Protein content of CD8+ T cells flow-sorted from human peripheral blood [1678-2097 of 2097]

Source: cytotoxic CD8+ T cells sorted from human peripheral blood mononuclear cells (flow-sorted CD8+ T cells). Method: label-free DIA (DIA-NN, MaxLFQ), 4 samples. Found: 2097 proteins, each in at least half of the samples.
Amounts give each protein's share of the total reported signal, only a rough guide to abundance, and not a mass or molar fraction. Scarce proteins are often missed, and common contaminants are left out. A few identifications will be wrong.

1678. PSTPIP1; 28 ppm, detected in 3 of 4
1679. ARHGEF2; 28 ppm, detected in 3 of 4
1680. TRNT1; 28 ppm
1681. IPO5; 28 ppm
1682. SYNE1; 28 ppm
1683. ISY1; 28 ppm
1684. PLAA; 28 ppm
1685. PNKP; 28 ppm
1686. ARHGAP17; 28 ppm, detected in 3 of 4
1687. ADAM10; 28 ppm, detected in 3 of 4
1688. GM2A; 27 ppm, detected in 2 of 4
1689. IK; 27 ppm
1690. RBM10; 27 ppm
1691. GLTP; 27 ppm, detected in 3 of 4
1692. RAB29; 27 ppm, detected in 3 of 4
1693. NUDCD2; 27 ppm, detected in 3 of 4
1694. HMGCL; 27 ppm
1695. GIT2; 27 ppm
1696. MTCH2; 27 ppm
1697. AHCYL1/AHCYL2; 27 ppm
1698. HIKESHI; 27 ppm
1699. DDX46; 27 ppm
1700. RIC8A; 27 ppm, detected in 3 of 4
1701. UPP1; 27 ppm
1702. NUDT3; 27 ppm, detected in 3 of 4
1703. IKZF3; 26 ppm, detected in 2 of 4
1704. TSC22D4; 26 ppm, detected in 3 of 4
1705. CCDC124; 26 ppm
1706. NDUFS2; 26 ppm
1707. RIN3; 26 ppm
1708. DARS2; 26 ppm, detected in 3 of 4
1709. GMPPA; 26 ppm
1710. PRRC1; 26 ppm
1711. ECI1; 26 ppm, detected in 3 of 4
1712. ELOB; 26 ppm
1713. ACAD9; 26 ppm, detected in 3 of 4
1714. LYPLAL1; 26 ppm
1715. ASPSCR1; 26 ppm
1716. RNMT; 26 ppm
1717. EMC2; 26 ppm
1718. CUL3; 25 ppm
1719. DGLUCY; 25 ppm
1720. FLYWCH2; 25 ppm
1721. CHMP2A; 25 ppm
1722. TFG; 25 ppm
1723. TERF2; 25 ppm
1724. FAM120A; 25 ppm
1725. ARFGAP2; 25 ppm
1726. FTL; 25 ppm
1727. AKAP13; 25 ppm
1728. SNX17; 25 ppm
1729. TBC1D15; 25 ppm, detected in 3 of 4
1730. STAT6; 24 ppm
1731. SCARB2; 24 ppm
1732. ATP5ME; 24 ppm
1733. USP47; 24 ppm
1734. ALOXE3; 24 ppm, detected in 3 of 4
1735. GIMAP8; 24 ppm
1736. NUP98; 24 ppm
1737. PPP4C; 24 ppm, detected in 3 of 4
1738. GFM1; 24 ppm
1739. PGAM5; 24 ppm
1740. VPS26B; 24 ppm
1741. PDK3; 24 ppm
1742. GAR1; 24 ppm
1743. NUBP1; 24 ppm
1744. FEN1; 24 ppm
1745. ASH2L; 24 ppm, detected in 3 of 4
1746. PICALM; 24 ppm
1747. CHMP4A; 24 ppm, detected in 3 of 4
1748. SELL; 24 ppm, detected in 3 of 4
1749. IL1RN; 23 ppm, detected in 2 of 4
1750. LYN; 23 ppm, detected in 3 of 4
1751. QARS1; 23 ppm
1752. NRBP1; 23 ppm
1753. DIDO1; 23 ppm
1754. SGTB; 23 ppm, detected in 3 of 4
1755. GAK; 23 ppm, detected in 3 of 4
1756. TBCA; 23 ppm, detected in 3 of 4
1757. FTH1; 23 ppm, detected in 3 of 4
1758. BST2; 23 ppm, detected in 2 of 4
1759. NUP153; 23 ppm
1760. SLAIN2; 23 ppm, detected in 2 of 4
1761. BTN3A3/BTN3A2; 23 ppm, detected in 3 of 4
1762. CTSV; 23 ppm, detected in 3 of 4
1763. EPS15; 23 ppm, detected in 3 of 4
1764. PREX1; 23 ppm
1765. PPIL2; 22 ppm
1766. PTPN11; 22 ppm
1767. ACOT1; 22 ppm, detected in 3 of 4
1768. TMED7; 22 ppm
1769. XAB2; 22 ppm
1770. XRCC1; 22 ppm, detected in 2 of 4
1771. MTREX; 22 ppm, detected in 3 of 4
1772. DNAJB11; 22 ppm, detected in 3 of 4
1773. UQCRB; 22 ppm
1774. NIPSNAP3A; 22 ppm
1775. GNPDA2; 22 ppm, detected in 2 of 4
1776. NAGA; 22 ppm, detected in 2 of 4
1777. CPNE2; 22 ppm
1778. MAP3K2; 22 ppm, detected in 2 of 4
1779. GLB1; 22 ppm
1780. RAD21; 22 ppm
1781. RETREG3; 22 ppm, detected in 3 of 4
1782. HSD17B12; 22 ppm
1783. STX4; 22 ppm
1784. EIF4G2; 22 ppm
1785. ABI1; 22 ppm
1786. SEC23IP; 22 ppm
1787. SERPINB5; 21 ppm, detected in 2 of 4
1788. GABPA; 21 ppm
1789. ACTBL2; 21 ppm, detected in 3 of 4
1790. EXOSC2; 21 ppm
1791. S100A16; 21 ppm, detected in 3 of 4
1792. TOMM40; 21 ppm
1793. MAP2K6; 21 ppm
1794. WDR18; 21 ppm
1795. SEC11A; 21 ppm
1796. FYN; 21 ppm
1797. PHGDH; 20 ppm
1798. FRG1; 20 ppm, detected in 3 of 4
1799. BROX; 20 ppm
1800. TXNDC5; 20 ppm
1801. CEP41; 20 ppm, detected in 2 of 4
1802. NCF2; 20 ppm, detected in 3 of 4
1803. ATL3; 20 ppm
1804. NBEAL2; 20 ppm, detected in 3 of 4
1805. THOC1; 20 ppm, detected in 3 of 4
1806. ELF1; 20 ppm, detected in 3 of 4
1807. PRKACB; 20 ppm
1808. TLE3; 20 ppm
1809. PLEKHF2; 20 ppm, detected in 3 of 4
1810. TOLLIP; 20 ppm, detected in 3 of 4
1811. TAF15; 20 ppm
1812. RDH11; 20 ppm
1813. CLPP; 20 ppm
1814. LUC7L3; 20 ppm
1815. SLTM; 20 ppm, detected in 3 of 4
1816. NCSTN; 20 ppm, detected in 3 of 4
1817. SCAMP2; 20 ppm, detected in 3 of 4
1818. PLEKHO2; 19 ppm, detected in 3 of 4
1819. CWF19L1; 19 ppm
1820. SCFD1; 19 ppm
1821. DR1; 19 ppm, detected in 3 of 4
1822. VAPB; 19 ppm
1823. NUP54; 19 ppm
1824. UBR4; 19 ppm, detected in 3 of 4
1825. MYH11; 19 ppm
1826. LRCH4; 19 ppm
1827. HECTD1; 19 ppm, detected in 2 of 4
1828. NT5C2; 19 ppm
1829. RER1; 19 ppm, detected in 3 of 4
1830. SPINK5; 19 ppm, detected in 2 of 4
1831. TMEM30A; 19 ppm, detected in 3 of 4
1832. NDUFB9; 18 ppm
1833. USP10; 18 ppm, detected in 3 of 4
1834. PMPCB; 18 ppm
1835. APOBEC3G; 18 ppm
1836. NOP2; 18 ppm
1837. GCDH; 18 ppm
1838. MRE11; 18 ppm, detected in 3 of 4
1839. MAP2K4; 18 ppm, detected in 2 of 4
1840. HGS; 18 ppm
1841. MSH2; 18 ppm
1842. HDLBP; 18 ppm, detected in 3 of 4
1843. MCCC2; 18 ppm
1844. MYG1; 18 ppm
1845. SAMM50; 18 ppm, detected in 3 of 4
1846. WASHC2A/WASHC2C; 17 ppm
1847. FKBP8; 17 ppm
1848. DDX60; 17 ppm, detected in 3 of 4
1849. CHLSN; 17 ppm, detected in 3 of 4
1850. SYNE3; 17 ppm
1851. FAM169A; 17 ppm
1852. AP2A2; 17 ppm, detected in 3 of 4
1853. GAPVD1; 17 ppm, detected in 3 of 4
1854. SH2D1A; 17 ppm
1855. MRPL37; 17 ppm
1856. RSU1; 17 ppm, detected in 3 of 4
1857. PLEK; 17 ppm
1858. C3; 17 ppm, detected in 3 of 4
1859. ARID1A; 17 ppm
1860. POLR2H; 17 ppm, detected in 2 of 4
1861. AQR; 17 ppm
1862. SNX5; 17 ppm, detected in 3 of 4
1863. MYO5A; 16 ppm, detected in 2 of 4
1864. MAP4K4; 16 ppm, detected in 3 of 4
1865. ACO1; 16 ppm
1866. GORASP2; 16 ppm, detected in 2 of 4
1867. DDX18; 16 ppm, detected in 3 of 4
1868. LGALS3; 16 ppm, detected in 2 of 4
1869. VPS36; 16 ppm, detected in 2 of 4
1870. PAG1; 16 ppm
1871. SNTB1; 16 ppm, detected in 2 of 4
1872. RPL9; 16 ppm
1873. POR; 16 ppm, detected in 3 of 4
1874. IDE; 16 ppm
1875. DDX23; 15 ppm
1876. CUL2; 15 ppm
1877. PNN; 15 ppm, detected in 2 of 4
1878. CPPED1; 15 ppm, detected in 3 of 4
1879. PRKCA; 15 ppm, detected in 3 of 4
1880. NPEPL1; 15 ppm, detected in 3 of 4
1881. ETFDH; 15 ppm
1882. ACBD3; 15 ppm
1883. BAG6; 15 ppm
1884. SCPEP1; 15 ppm, detected in 2 of 4
1885. FAF1; 15 ppm, detected in 3 of 4
1886. NOMO3/NOMO1/NOMO2; 15 ppm, detected in 3 of 4
1887. PNO1; 15 ppm, detected in 3 of 4
1888. SEC16A; 15 ppm, detected in 3 of 4
1889. TM9SF4; 15 ppm
1890. NR2C2; 15 ppm, detected in 2 of 4
1891. SRPK2; 15 ppm, detected in 2 of 4
1892. NUP35; 15 ppm, detected in 3 of 4
1893. MCM3; 15 ppm
1894. DYNC1LI2; 14 ppm
1895. GBE1; 14 ppm, detected in 3 of 4
1896. CRYL1; 14 ppm, detected in 2 of 4
1897. TXNRD2; 14 ppm, detected in 3 of 4
1898. RPS21; 14 ppm, detected in 3 of 4
1899. OTULIN; 14 ppm
1900. RAP1GAP2; 14 ppm
1901. MEMO1; 14 ppm, detected in 3 of 4
1902. DPP9; 14 ppm
1903. ZFP91; 14 ppm
1904. PURB; 14 ppm
1905. TRIP12; 14 ppm
1906. SCYL1; 14 ppm, detected in 3 of 4
1907. NUP62; 14 ppm, detected in 3 of 4
1908. ISG15; 14 ppm
1909. CLU; 14 ppm, detected in 2 of 4
1910. QKI; 14 ppm, detected in 3 of 4
1911. GMDS; 14 ppm, detected in 3 of 4
1912. PFAS; 14 ppm, detected in 3 of 4
1913. NDRG2; 13 ppm, detected in 2 of 4
1914. PTGES2; 13 ppm
1915. PPIL3; 13 ppm
1916. OAS3; 13 ppm, detected in 3 of 4
1917. PRPSAP1; 13 ppm
1918. FIP1L1; 13 ppm, detected in 3 of 4
1919. LGALSL; 13 ppm, detected in 2 of 4
1920. ATP6V1C1; 13 ppm, detected in 3 of 4
1921. SDR9C7; 13 ppm, detected in 3 of 4
1922. ATP6AP1; 13 ppm, detected in 2 of 4
1923. IVL; 13 ppm, detected in 3 of 4
1924. MAPK14; 13 ppm, detected in 2 of 4
1925. EXOC4; 13 ppm, detected in 3 of 4
1926. CHMP7; 13 ppm
1927. SF3B6; 13 ppm, detected in 2 of 4
1928. ALDH18A1; 12 ppm, detected in 3 of 4
1929. IL36G; 12 ppm, detected in 2 of 4
1930. FAH; 12 ppm, detected in 3 of 4
1931. ZFR; 12 ppm
1932. AP1S2; 12 ppm, detected in 3 of 4
1933. ALAD; 12 ppm
1934. CSDE1; 12 ppm, detected in 2 of 4
1935. IL37; 12 ppm, detected in 2 of 4
1936. COX7A2; 12 ppm, detected in 3 of 4
1937. BABAM2; 11 ppm
1938. PABPC4; 11 ppm, detected in 2 of 4
1939. FAHD1; 11 ppm, detected in 3 of 4
1940. BCL2L13; 11 ppm
1941. HSD17B11; 11 ppm, detected in 3 of 4
1942. SEC13; 11 ppm
1943. MPO; 11 ppm, detected in 3 of 4
1944. PAFAH1B2; 11 ppm, detected in 3 of 4
1945. UFC1; 11 ppm, detected in 2 of 4
1946. YOD1; 11 ppm, detected in 2 of 4
1947. MIEN1; 11 ppm, detected in 3 of 4
1948. PAPOLA; 11 ppm
1949. PAF1; 11 ppm, detected in 2 of 4
1950. ARAF; 11 ppm, detected in 2 of 4
1951. ERLIN1; 11 ppm, detected in 2 of 4
1952. SCP2; 11 ppm, detected in 3 of 4
1953. SRPRA; 11 ppm
1954. SNX1; 11 ppm
1955. DNAJC10; 10 ppm, detected in 2 of 4
1956. ZC3H4; 10 ppm
1957. COMT; 10 ppm, detected in 3 of 4
1958. SKAP2; 10 ppm
1959. SART1; 10 ppm, detected in 2 of 4
1960. OGT; 10 ppm, detected in 2 of 4
1961. CPSF2; 10 ppm, detected in 3 of 4
1962. UBA7; 10 ppm, detected in 2 of 4
1963. ECPAS; 10 ppm, detected in 2 of 4
1964. GBP4; 10 ppm, detected in 3 of 4
1965. NEU2; 9.9 ppm, detected in 2 of 4
1966. IGF2R; 9.9 ppm, detected in 3 of 4
1967. DDX42; 9.9 ppm, detected in 2 of 4
1968. STAT2; 9.8 ppm, detected in 3 of 4
1969. AP3D1; 9.8 ppm, detected in 2 of 4
1970. DNAJC7; 9.8 ppm, detected in 2 of 4
1971. STXBP3; 9.7 ppm, detected in 2 of 4
1972. RNF20; 9.6 ppm, detected in 2 of 4
1973. PFDN2; 9.5 ppm, detected in 2 of 4
1974. AP1G1; 9.3 ppm, detected in 2 of 4
1975. NR3C1; 9.2 ppm, detected in 3 of 4
1976. CKAP5; 9.1 ppm, detected in 3 of 4
1977. SCRN1; 8.9 ppm, detected in 2 of 4
1978. LAMP2; 8.9 ppm, detected in 3 of 4
1979. PFDN5; 8.8 ppm, detected in 2 of 4
1980. ITSN2; 8.8 ppm, detected in 2 of 4
1981. LPP; 8.7 ppm, detected in 2 of 4
1982. ALG5; 8.7 ppm, detected in 2 of 4
1983. RPS4Y1; 8.6 ppm, detected in 2 of 4
1984. NAT10; 8.4 ppm
1985. CLIC3; 8.4 ppm
1986. SPAG9; 8.3 ppm, detected in 3 of 4
1987. TAOK3; 8.2 ppm
1988. MOSPD2; 8.2 ppm, detected in 2 of 4
1989. MYO9B; 8.1 ppm, detected in 2 of 4
1990. HEATR5B; 8.1 ppm, detected in 3 of 4
1991. PPP1CC; 8 ppm, detected in 2 of 4
1992. SNX3; 8 ppm, detected in 3 of 4
1993. RFX5; 8 ppm
1994. LCN2; 8 ppm, detected in 2 of 4
1995. RNASE7; 7.9 ppm, detected in 2 of 4
1996. OAT; 7.9 ppm
1997. ARGLU1; 7.8 ppm, detected in 3 of 4
1998. CPT2; 7.7 ppm, detected in 2 of 4
1999. EIF1B/EIF1; 7.7 ppm, detected in 3 of 4
2000. EEA1; 7.7 ppm, detected in 2 of 4
2001. RAP1GDS1; 7.7 ppm, detected in 2 of 4
2002. NUP37; 7.6 ppm, detected in 2 of 4
2003. TUBB6; 7.5 ppm, detected in 2 of 4
2004. IFI35; 7.5 ppm, detected in 2 of 4
2005. ZC3H15; 7.4 ppm
2006. ARSA; 7.4 ppm, detected in 3 of 4
2007. PPID; 7.4 ppm, detected in 2 of 4
2008. MCM2; 7.3 ppm, detected in 2 of 4
2009. LCMT1; 7.3 ppm, detected in 2 of 4
2010. SNX27; 7.3 ppm, detected in 2 of 4
2011. RMDN1; 7.3 ppm, detected in 2 of 4
2012. USP24; 7.2 ppm, detected in 2 of 4
2013. RAB21; 7.2 ppm, detected in 2 of 4
2014. PUS1; 7.2 ppm, detected in 2 of 4
2015. ADARB1; 7.1 ppm, detected in 2 of 4
2016. CARMIL2; 7.1 ppm
2017. CHI3L1; 7 ppm, detected in 2 of 4
2018. CCT6B; 6.9 ppm, detected in 2 of 4
2019. UNC45A; 6.8 ppm, detected in 3 of 4
2020. EXOSC5; 6.8 ppm, detected in 3 of 4
2021. AGL; 6.8 ppm
2022. AASDHPPT; 6.8 ppm, detected in 2 of 4
2023. MAP4K1; 6.6 ppm, detected in 2 of 4
2024. NUCB2; 6.4 ppm, detected in 2 of 4
2025. FLI1; 6.3 ppm, detected in 3 of 4
2026. SNRPC; 6.2 ppm, detected in 2 of 4
2027. NDUFA8; 6.2 ppm, detected in 3 of 4
2028. NUP155; 5.9 ppm, detected in 2 of 4
2029. THEMIS2; 5.9 ppm, detected in 2 of 4
2030. CPSF3; 5.8 ppm, detected in 3 of 4
2031. ACP3; 5.8 ppm, detected in 2 of 4
2032. CDIPT; 5.8 ppm, detected in 2 of 4
2033. SEH1L; 5.7 ppm, detected in 2 of 4
2034. RAB3GAP2; 5.7 ppm, detected in 2 of 4
2035. MVD; 5.6 ppm, detected in 3 of 4
2036. NADSYN1; 5.6 ppm, detected in 2 of 4
2037. DNAJA3; 5.4 ppm, detected in 3 of 4
2038. MCTS1; 5.4 ppm, detected in 2 of 4
2039. POLR2M; 5.2 ppm, detected in 2 of 4
2040. COPS8; 5.2 ppm, detected in 3 of 4
2041. PPIL1; 5.2 ppm, detected in 2 of 4
2042. NT5DC1; 5 ppm, detected in 3 of 4
2043. UBA5; 4.6 ppm, detected in 2 of 4
2044. DNASE1L2; 4.6 ppm, detected in 2 of 4
2045. FKBP15; 4.4 ppm, detected in 2 of 4
2046. BID; 4.3 ppm, detected in 2 of 4
2047. CERT1; 4.3 ppm, detected in 2 of 4
2048. SELENBP1; 4.2 ppm, detected in 3 of 4
2049. MIA3; 4.2 ppm, detected in 2 of 4
2050. EIF2B1; 4.2 ppm, detected in 2 of 4
2051. ABCB7; 4.1 ppm, detected in 2 of 4
2052. USP39; 4.1 ppm, detected in 3 of 4
2053. SP3; 3.9 ppm, detected in 2 of 4
2054. TMSB4X; 3.9 ppm, detected in 2 of 4
2055. ATP6V0D1; 3.8 ppm, detected in 2 of 4
2056. SNX9; 3.8 ppm, detected in 2 of 4
2057. DNAJC13; 3.8 ppm, detected in 3 of 4
2058. ANKRD13A; 3.7 ppm, detected in 2 of 4
2059. XPOT; 3.7 ppm, detected in 2 of 4
2060. PSME3; 3.7 ppm, detected in 2 of 4
2061. SCRN2; 3.7 ppm, detected in 2 of 4
2062. RIGI; 3.5 ppm, detected in 2 of 4
2063. HLA-DRB1; 3.4 ppm, detected in 2 of 4
2064. TRMT6; 3.3 ppm, detected in 2 of 4
2065. VAC14; 3.3 ppm, detected in 2 of 4
2066. SLC3A2; 3.2 ppm, detected in 2 of 4
2067. OTULINL; 3.1 ppm, detected in 2 of 4
2068. USP15; 3.1 ppm, detected in 2 of 4
2069. DBI; 3 ppm, detected in 2 of 4
2070. GTPBP1; 2.9 ppm, detected in 2 of 4
2071. STAG2; 2.9 ppm, detected in 2 of 4
2072. DDX39A; 2.9 ppm, detected in 2 of 4
2073. MAN2B1; 2.7 ppm, detected in 2 of 4
2074. CCDC93; 2.6 ppm, detected in 2 of 4
2075. EVPL; 2.5 ppm, detected in 2 of 4
2076. ELAC2; 2.5 ppm, detected in 2 of 4
2077. CD6; 2.4 ppm, detected in 2 of 4
2078. TMEM33; 2.3 ppm, detected in 2 of 4
2079. CD36; 2.2 ppm, detected in 2 of 4
2080. ELP1; 2.2 ppm, detected in 2 of 4
2081. COMMD10; 2.2 ppm, detected in 2 of 4
2082. RAPGEF6; 2 ppm, detected in 2 of 4
2083. RFC3; 2 ppm, detected in 2 of 4
2084. HS1BP3; 2 ppm, detected in 2 of 4
2085. TACC3; 1.8 ppm, detected in 2 of 4
2086. LNPK; 1.8 ppm, detected in 2 of 4
2087. CORO1C; 1.8 ppm, detected in 2 of 4
2088. PLEKHA2; 1.7 ppm, detected in 2 of 4
2089. ASAP1; 1.7 ppm, detected in 2 of 4
2090. APAF1; 1.6 ppm, detected in 2 of 4
2091. PIK3R4; 1.6 ppm, detected in 2 of 4
2092. LSM12; 1.3 ppm, detected in 2 of 4
2093. USH2A; 1.2 ppm, detected in 2 of 4
2094. GLRX; 0.94 ppm, detected in 2 of 4
2095. EHBP1L1; 0.86 ppm, detected in 2 of 4
2096. SNRPF; 0.56 ppm, detected in 2 of 4
2097. RASSF5; 0.36 ppm, detected in 2 of 4